## Candida albicans Tfs1p (TFS1) [Q5A1M1]

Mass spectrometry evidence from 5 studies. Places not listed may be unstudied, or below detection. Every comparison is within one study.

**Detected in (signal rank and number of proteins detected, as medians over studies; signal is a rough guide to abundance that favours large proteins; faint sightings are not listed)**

- cultured cells [no. 520 of 3600 (3 studies, 200 to 780)]
- bone marrow-derived macrophages (Mus musculus with Candida albicans) [no. 2400 of 9300 (1 study)]

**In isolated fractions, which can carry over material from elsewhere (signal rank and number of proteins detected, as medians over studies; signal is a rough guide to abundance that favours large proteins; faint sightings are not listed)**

- cultured cells, mitochondria [no. 390 of 2000 (1 study)]

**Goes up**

- gid5 deletion vs wild type — Candida albicans cells — 1.6× (n=3)
- gid4 deletion vs wild type, 15 min copper stress — Candida albicans cells — 1.6× (n=3)

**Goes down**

- Spider medium vs YNB minimal medium — Candida albicans SC5314 cells — 1.9× (n=4)